Helicobacter pylori vacA – Vacuolating cytotoxin autotransporter

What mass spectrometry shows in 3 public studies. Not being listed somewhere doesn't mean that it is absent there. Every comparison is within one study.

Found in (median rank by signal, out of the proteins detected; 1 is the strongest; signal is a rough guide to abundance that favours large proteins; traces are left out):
cultured cells [rank 930 of 1900 (2 studies, 98 to 1800)]

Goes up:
trypsin shaving vs no trypsin, 10 min, unfixed cells, in shaving supernatant of live Helicobacter pylori strain J99 cells: 2-fold (n=4)

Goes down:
luteolin (32 ug/ml, 24 h) vs DMSO, in Helicobacter pylori ATCC 43504 cultures: 1.8-fold (n=3)